## Pseudomonas aeruginosa pchF – Pyochelin synthetase PchF

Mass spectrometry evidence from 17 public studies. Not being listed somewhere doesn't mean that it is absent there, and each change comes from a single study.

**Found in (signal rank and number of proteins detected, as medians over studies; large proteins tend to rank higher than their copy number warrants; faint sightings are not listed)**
cultured cells (Pseudomonas aeruginosa with Pseudomonas phage phiKZ) — no. 500 of 3300 (1 study)
cultured cells — no. 580 of 2800 (14 studies, middle half 440 to 1300)
pellicle biofilm — no. 950 of 1800 (1 study)

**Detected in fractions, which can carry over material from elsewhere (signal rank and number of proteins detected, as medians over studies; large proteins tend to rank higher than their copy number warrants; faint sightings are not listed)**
cultured cells, membranes — no. 730 of 3600 (1 study)

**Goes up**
Pseudomonas aeruginosa cultured in LB medium to early stationary phase | oxaborole-resistant mutant 5 vs wild type | 1.6× (n=4)
Pseudomonas aeruginosa cultured in LB medium to early stationary phase | oxaborole-resistant mutant 7 vs wild type | 1.7× (n=4)
Pseudomonas aeruginosa cultured in LB medium to early stationary phase | oxaborole-resistant mutant 11 vs wild type | 1.9× (n=4)
Pseudomonas aeruginosa PA14 liquid cultures | 10 h vs 1 h of growth | 1.7× (n=4)

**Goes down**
Pseudomonas aeruginosa PA14 liquid cultures | 3 h vs 1 h of growth | 1.7× (n=4)
Pseudomonas aeruginosa PA14 liquid cultures | 6 h vs 1 h of growth | 2.1× (n=4)

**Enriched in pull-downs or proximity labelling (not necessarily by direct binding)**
streptavidin enrichments of D3 probe-labelled proteins from Pseudomonas aeruginosa PAO1 cells | 10 µM D3 probe enrichment vs DMSO | 2.3× (n=4)